# CLDN1, Claudin-1, Homo sapiens

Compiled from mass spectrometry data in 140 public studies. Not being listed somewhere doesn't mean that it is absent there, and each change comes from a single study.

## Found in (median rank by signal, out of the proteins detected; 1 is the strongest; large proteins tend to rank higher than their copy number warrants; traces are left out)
  EBC-1 cells — #160 of 7100 (1 study)
  amniotic fluid cells — #770 of 2200 (2 studies, 510 to 1000)
  JSQ-3 cells — #940 of 3300 (1 study)
  limbal epithelial stem cells — #1300 of 4100 (1 study)
  metastatic pancreatic ductal adenocarcinoma tumor — #1900 of 7000 (1 study)
  skin organoid epidermis — #1900 of 7100 (1 study)
  epidermal keratinocytes — #1400 of 3400 (2 studies, 820 to 1900)
  pancreatic duct-like organoids — #1600 of 4200 (1 study)
  patient-derived tumoroids — #2100 of 6600 (1 study)
  bronchial epithelial cells — #1900 of 5500 (1 study)
  bronchial epithelial cells (Homo sapiens with Severe acute respiratory syndrome coronavirus 2) — #2000 of 5400 (1 study)
  liver metastasis — #2300 of 7000 (1 study)
  HepAD38 cells — #1900 of 4400 (1 study)
  small airway — #1500 of 2600 (1 study)
  bronchial epithelial cells (Homo sapiens with Severe acute respiratory syndrome-related coronavirus) — #2200 of 5400 (1 study)
  nasal epithelium ALI culture — #2000 of 4300 (1 study)
  hepatocyte spheroids — #1800 of 3700 (1 study)
  skin — #1700 of 3300 (4 studies, 1100 to 2300)
  epithelium overlying fibroblastic foci — #1500 of 2500 (1 study)
  MKN45 cells — #1500 of 2400 (1 study)
  podocytes — #1700 of 2900 (1 study)
  nasal epithelium ALI culture (Homo sapiens with Severe acute respiratory syndrome coronavirus 2) — #2000 of 4300 (1 study)
  DU145 cells — #2500 of 6000 (1 study)
  Huh7 cells — #2900 of 7600 (5 studies, 1000 to 4900)
  A431 cells — #2200 of 4400 (1 study)
  SQ20B cells — #1900 of 3200 (1 study)
  craniopharyngioma — #2000 of 3600 (1 study)
  temporal artery — #2200 of 4200 (1 study)
  HaCaT cells — #3200 of 8400 (3 studies, 600 to 4800)
  liver — #2400 of 4900 (7 studies, 1400 to 3200)
  bile duct — #2400 of 4600 (1 study)
  EGI-1 cells — #2700 of 5800 (1 study)
  olfactory mucosa — #2100 of 3300 (1 study)
  HepG2 cells — #3200 of 7800 (11 studies, middle half 2800 to 3700)
  epidermis of skin equivalent — #2200 of 3700 (1 study)
  intestinal organoid monolayers (Homo sapiens with microbial community) — #2900 of 6300 (1 study)
  Caco-2 cells — #2600 of 5200 (1 study)
  jejunal enteroids — #3000 of 6700 (1 study)
  Calu-3 cells (Homo sapiens with Severe acute respiratory syndrome coronavirus 2) — #3100 of 7400 (3 studies, 540 to 4700)
  organotypic epidermis — #3000 of 6700 (1 study)
  hepatocytes — #2400 of 4100 (5 studies, 1400 to 2700)
  hepatocyte-like cells — #2200 of 3300 (1 study)
  honeycomb cyst airway — #2300 of 3500 (1 study)
  liver spheroids — #3000 of 5900 (1 study)
  SCC61 cells — #2200 of 3300 (1 study)
  JHOC-5 cells — #3000 of 5100 (1 study)
  PSN1 cells — #3900 of 8900 (1 study)
  Calu-3 cells — #3800 of 7400 (2 studies, 3200 to 4400)
  RPTEC/TERT1 cells — #2800 of 4000 (1 study)
  keratinocytes — #3100 of 4900 (1 study)
  NCI-H2030 cells — #3500 of 6200 (1 study)
  LS174T cells — #3500 of 6000 (1 study)
  NCI-H1568 cells — #3900 of 7200 (1 study)
  gastric cancer cell lines — #4100 of 7500 (1 study)
  hepatic stellate cells — #3800 of 6400 (1 study)
  A549 cells — #4100 of 7300 (6 studies, 2600 to 6300)
  ovarian tumor — #4600 of 8900 (1 study)
  exocrine pancreas — #4100 of 6700 (1 study)
  OECM-1 cells — #4100 of 6700 (1 study)
  A549-ACE2 cells — #3800 of 5700 (1 study)
  iPSC-derived endothelial cells — #4400 of 6700 (1 study)
  head and neck squamous cell carcinoma tumor — #5200 of 9200 (1 study)
  KYSE-270 cells — #4900 of 8300 (1 study)
  HEK293 cells — #5000 of 8300 (2 studies, 4500 to 5500)
  SU.86.86 cells — #4900 of 7900 (1 study)
  MIA PaCa-2 cells — #4800 of 7700 (2 studies, 4300 to 5400)
  MCF10A cells — #4700 of 7200 (3 studies, 3600 to 4900)
  AsPC-1 cells — #4600 of 6700 (1 study)
  Huh7 cells (Homo sapiens with Severe acute respiratory syndrome coronavirus 2) — #4900 of 7600 (1 study)
  SW1463 cells — #5300 of 8600 (1 study)
  LS1034 cells — #5200 of 7900 (1 study)
  cultured cancer cells — #5600 of 8300 (1 study)

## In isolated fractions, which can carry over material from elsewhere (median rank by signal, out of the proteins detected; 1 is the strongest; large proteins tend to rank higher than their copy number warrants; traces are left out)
  virions (Zaire ebolavirus with Homo sapiens) — #170 of 3300 (1 study)
  RT4 cells, amyloid fraction — #150 of 1300 (1 study)
  ascites, extracellular vesicles — #170 of 1500 (1 study)
  DOK cells, migrasomes — #270 of 2300 (1 study)
  16HBE14o- cells, extracellular vesicles — #220 of 1200 (1 study)
  amniotic fluid, extracellular vesicles — #440 of 4100 (2 studies, 370 to 510)
  brain microvascular endothelial cells, extracellular vesicles (Homo sapiens with Escherichia coli) — #240 of 1200 (1 study)
  MCF10A cells, extracellular vesicles — #300 of 1300 (2 studies, 170 to 430)
  Caco-2 cells, membranes — #490 of 2600 (1 study)
  brain microvascular endothelial cells, extracellular vesicles — #400 of 1500 (1 study)

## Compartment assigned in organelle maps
  plasma membrane — A549 cells

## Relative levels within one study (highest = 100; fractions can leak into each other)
  upper aerodigestive tract cancer cell lines 100, ovary cancer cell lines 88, pancreas cancer cell lines 80, pleura cancer cell lines 79, down to soft tissue cancer cell lines 13
  hCMEC/D3 cells plasma membrane 100, hCMEC/D3 cells crude membranes 57, HBMEC/ciB cells plasma membrane 4, HBMEC/ciB cells crude membranes 2
  BT-549 cells 100, HCC1954 cells 84, HCC1937 cells 77, HCC70 cells 64, down to SK-BR-3 cells 14
  T47D cells 100, BT-20 cells 73, HCC1143 cells 64, SUM149PT cells 63, down to HCC1419 cells 21
  BT-549 cells 100, HCC1599 cells 94, HCC1937 cells 73, MDA-MB-468 cells 40, down to HCC2157 cells 28
  hepatocytes 100, Kupffer cells 7, hepatic stellate cells 4
  Caco-2 cells membranes 100, PNT2 cells membranes 16
  CAL-33 cells 100, HEK293T cells 3
  Hep3B cells 100, Huh7 cells 84, PLC/PRF/5 cells 33, HepG2 cells 26, down to PH5CH hepatocytes 2
  Hep3B cells 100, Huh7 cells 84, PLC/PRF/5 cells 33, HepG2 cells 26, down to PH5CH cells 2
  NCI-H1437 cells culture medium 100, NCI-H23 cells culture medium 68
  fractions of DiFi cells: extracellular vesicles 100, heavy extracellular vesicles 48, non-vesicular fraction 16

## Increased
  gefitinib (48 h) vs untreated, both with control siRNA, in human A431 epidermoid carcinoma cells: 1.6× (n=3)
  influenza A virus infection (18 h) vs mock, in human A549 cells: 2.2× (n=3)
  Torin vs DMSO, in cultured human cells (FamC set): 1.7× (n=4)
  Q-VD-OPh vs DMSO vehicle, in normal human epidermal keratinocytes cultured from neonatal foreskin: 3.1× (n=3)
  ATP5F1B knockout vs wild type, in human HEK293 cells: 2.2× (n=3)
  SDHA knockout vs control, in human HEK293 cells: quantified only in SDHA KO (n=3)
  10 mM FAC vs untreated, in human Huh7 hepatoma cells: 1.8× (n=4)
  10 mM FAC with copper vs untreated, in human Huh7 hepatoma cells: 1.6× (n=4)
  replicative senescent vs proliferative, in NP-40-soluble fraction of human IMR90 lung fibroblasts: 2.1× (n=4)
  replicative senescent vs proliferative, both ATP-supplemented, in NP-40-soluble fraction of human IMR90 lung fibroblasts: 2.8× (n=4)
  replicative senescent vs proliferative, in total lysate of human IMR90 lung fibroblasts: 2.2× (n=4)
  Inflachromene (5 days) vs untreated, in proliferative early-passage human IMR90 lung fibroblasts: quantified only in Inflachromene (n=3)
  serum starvation (0.01% FBS, 1 day) vs complete medium, in proliferative early-passage human IMR90 lung fibroblasts: 2.4× (n=3)
  hydrogen peroxide (2 h, lysed 24 h later) vs untreated, in proliferative early-passage human IMR90 lung fibroblasts: 1.6× (n=3)
  replicative senescent vs proliferative cells, in human IMR90 lung fibroblasts: 1.7× (n=4)
  replicative senescence vs proliferative cells, in human IMR90 lung fibroblasts: 1.7× (n=4)
  replicative senescence vs proliferative, in human IMR90 lung fibroblasts: 1.6× (n=4)
  replicative senescence vs proliferative, both treated with 8 uM Bortezomib for 4 h, in human IMR90 lung fibroblasts: 1.7× (n=4)
  pro-fibrotic conditions (no bFGF, higher seeding density) vs control (bFGF), in decellularized extracellular matrix deposited by iPSC-derived cardiac fibroblasts: 3.6× (n=3)
  iPSC-derived endothelial cells (day 21) vs undifferentiated iPSCs, in human iPSC-derived endothelial cells vs human induced pluripotent stem cells: 3.9× (n=3)
  passage 0 vs day 17 of differentiation, in human induced pluripotent stem cells differentiated into keratinocytes in culture: 3.3× (n=5)
  squamous cell carcinoma vs adenocarcinoma, in early-stage non-small cell lung cancer tumours: 2.4× (n=32)
  tamoxifen-resistant (TAMR) vs parental, both serum-starved and unstimulated, in human MCF7 breast cancer cells: 6.1× (n=3)
  palbociclib (7 days) vs DMSO, in serum-containing medium, in human MDA-MB-231 breast cancer cells: 3.2× (n=2)
  palbociclib (7 days) vs DMSO, serum-free medium for the last 24 h, in human MDA-MB-231 breast cancer cells: 2.2× (n=3)
  FT709 (10 µM, 24 h) vs DMSO, in human MiaPaCa-2 pancreatic cancer cells: 1.6× (n=6)
  WEHI-092 (10 µM, 24 h) vs DMSO, in human MiaPaCa-2 pancreatic cancer cells: 1.9× (n=5)
  doxycycline-induced CDS2 knockout vs DMSO vehicle, in human MP41 uveal melanoma cells expressing Cas9 with a doxycycline-inducible CDS2 sgRNA: 1.5× (n=3)
  500 nM brequinar (7 days) vs DMSO, in human PaTu-8902 pancreatic cancer cells: 1.6× (n=3)
  10 µM TBBPA vs DMSO (8 days), in in vitro differentiated human SGBS adipocytes: quantified only in TBBPA 10 µM 8d (n=4)
  temozolomide for 6 days vs untreated, in human U251 glioblastoma cells under continuous temozolomide treatment: quantified only in Day 6 (n=5)
  aging vs control, in human WI-38 fibroblast cells: 5.9×

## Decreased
  term vs second trimester gestation, in extracellular vesicles isolated from human amniotic fluid: 11× (n=6)
  doxycycline-induced EWSR1-FLI1 knockdown vs untreated, in human CHLA-10 Ewing sarcoma cells with doxycycline-inducible EWSR1-FLI1 shRNA: 4× (n=3)
  Torin plus CK2 inhibitor vs Torin alone, in cultured human cells (FamC set): 1.4× (n=4)
  Torin plus ATR inhibitor vs Torin alone, in cultured human cells (FamC set): 1.6× (n=4)
  toxic epidermal necrolysis vs healthy skin, in pan-cytokeratin-positive keratinocytes laser-microdissected from FFPE skin biopsies of people: 1.6× (n=5)
  invasive carcinoma vs FOXJ1-negative epithelium, in laser-microdissected epithelial cells from human fallopian tube lesions and high-grade serous carcinoma: 3.5× (n=6)
  HNF4A DNA-binding domain deletion vs wild type, at day 16, in immature hepatocytes (day 16 of differentiation) derived from human embryonic stem cells: quantified only in Day 16 WT (n=4)
  MERS-CoV infection (24 h) vs mock, in human Huh7 hepatoma cells: 1.5× (n=3)
  lesional vs non-lesional skin of psoriasis patients, in laser-microdissected inner epidermis (excluding stratum corneum) of human skin biopsies: 3× (n=8)
  lesional psoriasis skin vs healthy control skin, in laser-microdissected inner epidermis (excluding stratum corneum) of human skin biopsies: 3× (n=8)
  erdafitinib-resistant vs parental, in human JMSU1 bladder cancer cells: 1.6× (n=3)
  LNCaP prostate cancer cells vs benign RWPE-1 cells, both in MEM, in human LNCaP prostate cancer cells vs human RWPE-1 benign prostate epithelial cells: quantified only in RWPE-1 MEM (n=3)
  PC3 prostate cancer cells vs benign RWPE-1 cells, both in MEM, in human PC3 prostate cancer cells vs human RWPE-1 benign prostate epithelial cells: 2.8× (n=3)
  KSFM vs MEM culture medium in RWPE-1 cells, in human RWPE-1 benign prostate epithelial cells: 1.5× (n=3)

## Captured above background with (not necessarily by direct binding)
  CD9-TurboID vs cytosolic TurboID, 240 min biotin, in streptavidin pull-downs of biotinylated proteins from CD9-knockout human A549 lung epithelial cells: quantified only in CD9 uninfected 240 min (n=3)
  StcE E447D pull-down vs unenriched lysate, in StcE E447D mucin pull-downs from human Capan-2 pancreatic cancer cell lysate vs human Capan-2 pancreatic cancer cell lysate: 15× (n=3)
  wild-type envelope pull-down vs control pull-down, in anti-FLAG pull-downs from human HaCaT keratinocytes expressing FLAG-tagged dengue virus envelope protein: 3.2× (n=3)
  E273T envelope pull-down vs control pull-down, in anti-FLAG pull-downs from human HaCaT keratinocytes expressing FLAG-tagged dengue virus envelope protein: 5.7× (n=3)
  Kir2.1 wild-type BioID vs transmembrane control BioID, in BirA*-FLAG bait BioID streptavidin pull-downs from human Flp-In T-REx 293 cells: quantified only in Kir2.1 WT (n=3)
  claudin 1 pull-down vs GFP alone, in anti-GFP pull-downs from MDCK-C7 cells expressing tagged human claudins or GFP: quantified only in Claudin 1 (n=4)

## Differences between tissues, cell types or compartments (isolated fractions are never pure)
  exomeres vs extracellular vesicle pellet, 2D culture, in conditioned medium of human DiFi colorectal cancer cells: 13× lower (n=3)
  supermeres vs extracellular vesicle pellet, 2D culture, in conditioned medium of human DiFi colorectal cancer cells: quantified only in EV pellet 2D (n=3)
  exomeres vs extracellular vesicle pellet, 3D culture, in conditioned medium of human DiFi colorectal cancer cells: quantified only in EV pellet 3D (n=3)
  supermeres vs extracellular vesicle pellet, 3D culture, in conditioned medium of human DiFi colorectal cancer cells: quantified only in EV pellet 3D (n=3)
  non-vesicular fraction vs small EVs, in conditioned medium of human DiFi colorectal cancer cells grown in a 3D hollow-fiber bioreactor: 13× lower (n=4)
  epithelium overlying fibroblastic foci vs IPF alveoli, in laser-capture microdissected formalin-fixed lung tissue from humans: quantified only in IPF epithelium over foci (n=11)
  FOXJ1-positive vs FOXJ1-negative epithelium, in laser-microdissected epithelial cells from human fallopian tube lesions and high-grade serous carcinoma: 2.6× lower (n=25)
  HBMEC/ciB vs hCMEC/D3 plasma membrane, in Homo sapiens plasma membrane: 23× lower (n=3)
  plasma membrane vs crude membrane in hCMEC/D3 cells, in Homo sapiens hCMEC/D3 cells: 1.7× higher (n=3)
  hepatic stellate cells vs hepatocytes, in Homo sapiens: 13× lower (n=3)
  HepG2 cells vs PH5CH hepatocytes, in Homo sapiens: 9.4× higher (n=3)
  liver sinusoidal endothelial cells vs hepatocytes, in Homo sapiens: quantified only in Hepatocytes (n=3)
  small extracellular vesicles vs cell lysate, in human SW620 colorectal cancer cells: quantified only in SW620 sEV (n=3)
  large extracellular vesicles vs cell lysate, in human SW620 colorectal cancer cells: quantified only in SW620 lEV (n=3)
  small membrane-bound remnants vs cell lysate, in human SW620 colorectal cancer cells: quantified only in SW620 sMB-R (n=3)

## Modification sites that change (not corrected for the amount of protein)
  K115 ubiquitination (GlyGly-Lys) (O95832): SARS-CoV-2 infection (24 h) vs mock, in human A549-ACE2 cells: quantified only in SARS-CoV-2 24 h (n=4)
  K208 ubiquitination (GlyGly-Lys) (O95832): SARS-CoV-2 infection (24 h) vs mock, in human A549-ACE2 cells: 3.7× higher (n=4)
  S206 phosphorylation (O95832): kinase-dead DYRK1A(K188R)-SFB vs wild-type DYRK1A-SFB overexpression, in human RPE-1 retinal pigment epithelial cells: 1.5× lower (n=4)
  Y210 phosphorylation (O95832): PTPRK knockout vs wild type, in human MCF10A cells, confluent, 24 h after medium change: 1.8× lower (n=3)